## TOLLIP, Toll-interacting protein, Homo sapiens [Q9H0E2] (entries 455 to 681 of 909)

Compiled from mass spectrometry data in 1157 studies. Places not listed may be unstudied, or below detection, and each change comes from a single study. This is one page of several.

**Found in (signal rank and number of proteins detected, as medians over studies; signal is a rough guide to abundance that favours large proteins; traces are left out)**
• urothelial tumoroids [rank 2100 of 3800 (1 study)]
• rectal cancer [rank 2200 of 4000 (1 study)]
• KM12SM cells [rank 2800 of 6700 (1 study)]
• skin-derived mast cells [rank 2200 of 4100 (1 study)]
• intrahepatic cholangiocarcinoma cell lines [rank 1800 of 2700 (1 study)]
• HL-60 cells [rank 2600 of 5400 (3 studies, 1800 to 3600)]
• adipose-derived stem cells [rank 1900 of 3100 (1 study)]
• CD4+ T cells [rank 3100 of 7700 (2 studies, 2700 to 3400)]
• fibroblasts (Homo sapiens with Human betaherpesvirus 5) [rank 2900 of 6900 (1 study)]
• HepAD38 cells [rank 2300 of 4400 (1 study)]
• urinary bladder [rank 2400 of 4600 (1 study)]
• RKO cells [rank 3000 of 7100 (4 studies, 1900 to 4300)]
• A549-ACE2 cells (Homo sapiens with Severe acute respiratory syndrome coronavirus 2) [rank 2700 of 5700 (3 studies, 2000 to 3100)]
• KMS-34 cells [rank 2400 of 4700 (1 study)]
• HFF-1 cells (Homo sapiens with Monkeypox virus) [rank 1900 of 3000 (1 study)]
• SK-N-SH cells (Homo sapiens with Severe acute respiratory syndrome coronavirus 2) [rank 2400 of 4600 (1 study)]
• HSC-6 cells [rank 2000 of 3200 (1 study)]
• naive B cells [rank 2000 of 3300 (2 studies, 1100 to 3000)]
• UPMM3 cells [rank 2000 of 3200 (1 study)]
• glioma stem cells [rank 3300 of 8500 (2 studies, 3200 to 3400)]
• synovial membrane [rank 3000 of 7000 (1 study)]
• iPSC-derived neuronal cells [rank 3100 of 7600 (1 study)]
• iPSC-derived cortical neurons [rank 2700 of 5500 (2 studies, 2100 to 3200)]
• endothelial cells [rank 2400 of 4300 (1 study)]
• HGEK-16 gingival keratinocytes (Homo sapiens with Aggregatibacter aphrophilus with Aggregatibacter actinomycetemcomitans) [rank 2100 of 3300 (1 study)]
• soleus muscle [rank 2500 of 4700 (2 studies, 1600 to 3300)]
• NB4 cells [rank 2500 of 4900 (2 studies, 1400 to 3600)]
• KM12 cells [rank 2700 of 5500 (2 studies, 2500 to 2900)]
• nasal epithelium ALI culture [rank 2400 of 4300 (1 study)]
• bone marrow plasma cells [rank 2500 of 4900 (2 studies, 2300 to 2800)]
• N/TERT-1 keratinocytes [rank 3000 of 6900 (1 study)]
• A549-ACE2 cells [rank 2700 of 5700 (3 studies, 1900 to 3200)]
• RC-K8 cells [rank 3200 of 7800 (1 study)]
• SCC61 cells [rank 2100 of 3300 (1 study)]
• OE33 cells [rank 2700 of 5500 (1 study)]
• MOLM-13 cells [rank 2800 of 5800 (3 studies, 2100 to 3300)]
• telencephalic organoids [rank 2800 of 5900 (1 study)]
• MO3.13 cells [rank 2000 of 3200 (1 study)]
• colon mucosa [rank 2300 of 4100 (2 studies, 2100 to 2500)]
• N/TERT keratinocytes [rank 2500 of 4700 (1 study)]
• HaCaT cells [rank 3200 of 7500 (4 studies, 2000 to 4000)]
• LM2 cells [rank 3100 of 7400 (1 study)]
• A2780 cells [rank 3200 of 7600 (2 studies, 3000 to 3400)]
• PL-21 cells [rank 2800 of 5700 (1 study)]
• liver sinusoidal endothelial cells [rank 3000 of 6800 (1 study)]
• SKM-1 cells [rank 2800 of 6000 (1 study)]
• nasal epithelium ALI culture (Homo sapiens with Severe acute respiratory syndrome coronavirus 2) [rank 2400 of 4300 (1 study)]
• Caco-2 cells [rank 2700 of 5200 (5 studies, 2400 to 4700)]
• CD4+ CAR-T cells [rank 2600 of 5100 (1 study)]
• HUVEC-CS cells [rank 2800 of 5900 (1 study)]
• Ishikawa cells [rank 2700 of 5400 (2 studies, 1900 to 3500)]
• colorectal cancer organoids [rank 2900 of 6300 (2 studies, 2400 to 3500)]
• HEK293 cells [rank 3100 of 7100 (26 studies, middle half 2700 to 3700)]
• HFF-1 cells (Homo sapiens with Human betaherpesvirus 5) [rank 2600 of 5100 (1 study)]
• SH-SY5Y cells [rank 3200 of 7500 (11 studies, middle half 2500 to 3700)]
• CD34+ hematopoietic stem/progenitor cells [rank 3100 of 7000 (1 study)]
• T cells [rank 2700 of 5100 (1 study)]
• MCF-7 cells [rank 3000 of 6400 (20 studies, middle half 2500 to 3700)]
• AML cells [rank 2900 of 5800 (4 studies, 1600 to 3000)]
• PSN1 cells [rank 3500 of 8900 (1 study)]
• U1 cells (Homo sapiens with Human immunodeficiency virus 1) [rank 3000 of 6400 (1 study)]
• cervical squamous cell carcinoma cells [rank 3000 of 6300 (1 study)]
• trophoblast stem cells [rank 2500 of 4400 (1 study)]
• KYSE-270 cells [rank 3400 of 8300 (1 study)]
• iPSC-derived myoblasts [rank 2900 of 5700 (1 study)]
• bladder cancer cell lines [rank 2600 of 4900 (1 study)]
• pluripotent stem cell-derived neurons [rank 2400 of 4100 (1 study)]
• AMO-1 cells [rank 2400 of 3900 (2 studies, 1500 to 3300)]
• MIA PaCa-2 cells [rank 3000 of 6100 (7 studies, 670 to 4300)]
• CD3+ T cells [rank 2100 of 3100 (1 study)]
• Caco-2 cells (Homo sapiens with Severe acute respiratory syndrome coronavirus 2) [rank 2800 of 5200 (3 studies, 2000 to 3000)]
• AC16 cells [rank 3100 of 6500 (2 studies, 2700 to 3400)]
• THP-1 macrophages (Homo sapiens with Vaccinia virus) [rank 3300 of 7200 (1 study)]
• MRC-5 cells [rank 3000 of 5900 (1 study)]
• OCI-Ly1 cells [rank 3400 of 7900 (1 study)]
• midbrain organoids [rank 2600 of 4400 (2 studies, 1600 to 3500)]
• DKFZ-BT66 cells [rank 2900 of 5700 (1 study)]
• AsPC-1 cells [rank 2500 of 4000 (3 studies, 1300 to 2600)]
• temporal artery [rank 2500 of 4200 (1 study)]
• SUM159PT cells [rank 2900 of 5600 (4 studies, 1700 to 3500)]
• SK-N-SH cells (Homo sapiens with Japanese encephalitis virus) [rank 2200 of 3200 (1 study)]
• U2OS cells [rank 3200 of 6700 (12 studies, middle half 2400 to 3800)]
• HFFF-TERT fibroblasts (Homo sapiens with human cytomegalovirus) [rank 3000 of 5800 (1 study)]
• RD cells [rank 3400 of 7700 (2 studies, 3400 to 3500)]
• LS180 cells [rank 4100 of 11000 (1 study)]
• blastocyst [rank 3000 of 5800 (1 study)]
• OCI-AML3 cells [rank 2800 of 5100 (2 studies, 2300 to 3300)]
• MRC-5 cells (Homo sapiens with Simian adenovirus Y25 with Severe acute respiratory syndrome coronavirus 2) [rank 3000 of 5900 (1 study)]
• HAP1 cells [rank 3300 of 7200 (8 studies, middle half 2700 to 3800)]
• OCI-AML2 cells [rank 2900 of 5200 (2 studies, 1900 to 3800)]
• proximal tubular epithelial cells [rank 3200 of 6400 (1 study)]
• SK-N-SH cells (Homo sapiens with West Nile virus) [rank 2200 of 3200 (1 study)]
• colon cancer cells [rank 3100 of 6100 (1 study)]
• LUHMES cells [rank 2700 of 4700 (2 studies, 2500 to 2900)]
• embryoid bodies [rank 3400 of 7200 (1 study)]
• HT-1080 cells [rank 3600 of 8200 (3 studies, 2300 to 3800)]
• OKF6/TERT1 cells [rank 2600 of 4100 (1 study)]
• MEG-01 cells [rank 3400 of 7300 (2 studies, 3300 to 3500)]
• OVCAR-8 cells [rank 3200 of 6300 (2 studies, 2600 to 3700)]
• CuFi-5 cells [rank 2400 of 3700 (1 study)]
• SNU-423 cells [rank 3300 of 6600 (1 study)]
• stem cell-derived cardiomyocyte aggregates [rank 2500 of 4000 (1 study)]
• Jurkat cells [rank 3300 of 6700 (12 studies, middle half 2800 to 3600)]
• LX-2 cells [rank 3500 of 7300 (2 studies, 2300 to 4600)]
• induced pluripotent stem cells [rank 3600 of 7800 (11 studies, middle half 2900 to 4000)]
• HEK293 Flp-In cells [rank 3700 of 8400 (1 study)]
• naive pluripotent stem cells [rank 2700 of 4300 (1 study)]
• HPNE cells [rank 2900 of 4900 (1 study)]
• Kasumi-1 cells [rank 2900 of 5000 (2 studies, 2500 to 3300)]
• NCI-H1975 cells [rank 3000 of 5500 (2 studies, 2000 to 4100)]
• HFFF2 cells [rank 3400 of 6700 (1 study)]
• SK-OV-3 cells [rank 2700 of 4400 (2 studies)]
• K562 cells [rank 3400 of 6900 (16 studies, middle half 3000 to 4000)]
• GAMG cells [rank 3500 of 7000 (2 studies, 2600 to 4300)]
• H1299 cells [rank 3600 of 7300 (3 studies, 1100 to 4600)]
• EA.hy926 cells [rank 3700 of 7900 (2 studies, 3000 to 4400)]
• HMy2.C1R cells [rank 3700 of 7700 (1 study)]
• AC16 cells (Homo sapiens with Severe acute respiratory syndrome coronavirus 2) [rank 2800 of 4400 (1 study)]
• neural stem cells [rank 3800 of 8400 (2 studies, 3200 to 4400)]
• colorectal adenoma [rank 3000 of 5200 (2 studies, 2500 to 3500)]
• acute myeloid leukemia cells [rank 2800 of 4300 (1 study)]
• H9 embryonic stem cells [rank 2800 of 4600 (1 study)]
• U937 cells [rank 3200 of 5800 (5 studies, 3000 to 4200)]
• 1BR3-hTERT cells [rank 3600 of 7400 (1 study)]
• HCT116 cells [rank 3400 of 6500 (20 studies, middle half 3000 to 3900)]
• bone marrow stromal stem cells [rank 2600 of 3700 (1 study)]
• stem cell-derived cerebral organoids [rank 3200 of 5600 (1 study)]
• MOLT-4 cells [rank 3200 of 5600 (2 studies, 2600 to 3800)]
• Capan-2 cells [rank 3000 of 4900 (1 study)]
• MCF7 and T47D cells [rank 3700 of 7400 (1 study)]
• T2 cells [rank 3000 of 4700 (1 study)]
• EOL-1 cells [rank 3300 of 5900 (1 study)]
• 22Rv1 cells [rank 3200 of 5600 (6 studies, 1800 to 4800)]
• A375R cells [rank 3200 of 5600 (1 study)]
• A375 cells [rank 3400 of 6100 (11 studies, middle half 2800 to 3600)]
• embryonic stem cells [rank 3700 of 7200 (5 studies, 3200 to 4700)]
• SNU-C5 cells (Homo sapiens with Escherichia coli) [rank 4200 of 9100 (1 study)]
• occipital artery [rank 2800 of 4200 (1 study)]
• gastric cancer cell lines [rank 3800 of 7500 (1 study)]
• SW1990 cells [rank 3700 of 7000 (1 study)]
• trophectoderm-like cells [rank 4100 of 8600 (1 study)]
• fibroblasts (Homo sapiens with human cytomegalovirus) [rank 3600 of 6600 (1 study)]
• Mono-Mac-6 cells [rank 3400 of 6000 (1 study)]
• MDA-MB-468 cells [rank 4000 of 8200 (2 studies, 2100 to 5900)]
• tumor pericytes [rank 3300 of 5600 (1 study)]
• PLB-985 cells [rank 3400 of 5900 (1 study)]
• Huh7 cells (Homo sapiens with Severe acute respiratory syndrome coronavirus 2) [rank 3400 of 5900 (2 studies, 2500 to 4400)]
• SK-N-BE(2)-C cells [rank 3100 of 4700 (1 study)]
• PNT1A cells [rank 3200 of 5300 (1 study)]
• iPSC-derived cardiomyocyte differentiation culture [rank 2900 of 4400 (1 study)]
• DKFZ-BT40 cells [rank 3400 of 5600 (1 study)]
• giant cell tumor of bone cells [rank 3800 of 7000 (1 study)]
• urothelial cells [rank 3900 of 7500 (1 study)]
• HFFF2 cells (Homo sapiens with Human betaherpesvirus 5) [rank 3700 of 6800 (1 study)]
• SNU-C5 cells [rank 4100 of 8000 (1 study)]
• ovarian carcinoma [rank 3000 of 4400 (1 study)]
• urothelial cells (Homo sapiens with BK polyomavirus) [rank 4000 of 7500 (1 study)]
• NCI-H929 cells [rank 4200 of 8500 (1 study)]
• T-REx-293 cells [rank 3900 of 7100 (2 studies, 3400 to 4300)]
• naive T cells [rank 3400 of 5400 (1 study)]
• osteosarcoma cells [rank 3900 of 7100 (1 study)]
• JJN-3 cells [rank 4300 of 8400 (1 study)]
• OVSAHO cells [rank 3300 of 5000 (1 study)]
• PEO1 cells [rank 3700 of 6300 (1 study)]
• ME-1 cells [rank 3600 of 5800 (1 study)]
• hESC-derived organoids [rank 4000 of 7200 (1 study)]
• pluripotent stem cells [rank 3600 of 5600 (1 study)]
• cultured cancer cells [rank 4400 of 8300 (1 study)]
• CD8+ CAR-T cells [rank 3800 of 6400 (1 study)]
• NCI-H292 cells [rank 3700 of 6000 (1 study)]
• GSC456 glioblastoma stem cells [rank 4000 of 7000 (1 study)]
• BLM cells [rank 4200 of 7700 (1 study)]
• SD-1 cells [rank 3600 of 5700 (1 study)]
• DU145 cells [rank 3800 of 6200 (2 studies, 3600 to 4000)]
• NCI-H2030 cells [rank 3400 of 5000 (1 study)]
• JeKo-1 cells [rank 3600 of 5500 (1 study)]
• Panc 10.05 cells [rank 3600 of 5500 (1 study)]
• SK-MEL-2 cells [rank 4000 of 6600 (1 study)]
• UM-UC-3 cells [rank 3500 of 5200 (1 study)]
• cultured breast cell line [rank 4100 of 6900 (1 study)]
• CaOV3 cells [rank 3500 of 5000 (1 study)]
• fibroblasts (Homo sapiens with Murine respirovirus) [rank 4300 of 7300 (1 study)]
• SEM cells [rank 4500 of 8100 (1 study)]
• TEX cells [rank 4100 of 6800 (1 study)]
• SIG-M5 cells [rank 3800 of 5800 (1 study)]
• memory T cells [rank 3800 of 5500 (1 study)]
• OCI-AML5 cells [rank 3900 of 5900 (1 study)]
• metastatic pancreatic ductal adenocarcinoma tumor [rank 4200 of 7000 (1 study)]
• MD55A3 cells [rank 4500 of 7700 (1 study)]
• RS4;11 cells [rank 3900 of 5800 (1 study)]
• HaCaT cells (Homo sapiens with Human alphaherpesvirus 1) [rank 3900 of 5800 (1 study)]
• ovarian clear cell carcinoma cells [rank 4100 of 6100 (1 study)]
• ML-2 cells [rank 4000 of 5800 (1 study)]
• MM6 cells [rank 4000 of 5900 (1 study)]
• HCCLM3 cells [rank 4000 of 5800 (1 study)]
• HEL92.1.7 cells [rank 4000 of 5800 (1 study)]
• D283 Med cells [rank 5100 of 9600 (1 study)]
• H460 cells [rank 4300 of 6500 (1 study)]
• iPSC-derived cardiac cells [rank 4400 of 6800 (1 study)]
• NALM-6 cells [rank 4800 of 8100 (1 study)]
• KG-1a cells [rank 4100 of 6000 (1 study)]
• NCI-H1568 cells [rank 4500 of 7200 (1 study)]
• TIG-3 cells [rank 4500 of 6700 (1 study)]
• Ramos cells [rank 4600 of 6800 (1 study)]
• BE(2)-C cells [rank 4800 of 7400 (1 study)]
• 293T cells [rank 4900 of 7600 (1 study)]
• MFM223 and MDA-MB-231 cells [rank 4700 of 6900 (1 study)]
• 293T cells (Homo sapiens with Severe acute respiratory syndrome coronavirus 2) [rank 4900 of 7600 (1 study)]
• renal proximal tubular epithelial cells (Homo sapiens with BK polyomavirus) [rank 5000 of 7500 (1 study)]
• renal proximal tubular epithelial cells [rank 5000 of 7500 (1 study)]
• T-ALL cells [rank 5200 of 7500 (1 study)]
• LPS141 cells [rank 5700 of 8200 (1 study)]

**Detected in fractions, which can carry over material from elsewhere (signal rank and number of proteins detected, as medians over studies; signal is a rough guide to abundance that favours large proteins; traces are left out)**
• seminal plasma, extracellular vesicles [rank 160 of 2200 (1 study)]
• LNCaP cells, extracellular vesicles [rank 270 of 3800 (1 study)]
• monocyte-derived macrophages, culture medium [rank 190 of 930 (1 study)]
• K562 cells, lysosomes [rank 400 of 3700 (1 study)]
• saliva, extracellular vesicles [rank 170 of 660 (1 study)]
• hippocampus, extracellular vesicles [rank 200 of 870 (1 study)]
• MCF10A cells, extracellular vesicles [rank 330 of 2100 (1 study)]
• MDA-MB-231 cells, extracellular vesicles [rank 320 of 1800 (1 study)]
• caudate nucleus, extracellular vesicles [rank 220 of 840 (1 study)]
• brain white matter, myelin [rank 570 of 4600 (1 study)]
• OMM2.5 cells, extracellular vesicles [rank 350 of 1600 (1 study)]
• iPSC-derived motor neurons, synaptosomes [rank 510 of 3300 (1 study)]
• amniotic fluid, extracellular vesicles [rank 550 of 3400 (3 studies, 300 to 590)]
• urine, extracellular vesicles [rank 390 of 1600 (4 studies, 200 to 700)]
• ARPE-19 cells, extracellular vesicles [rank 400 of 1700 (1 study)]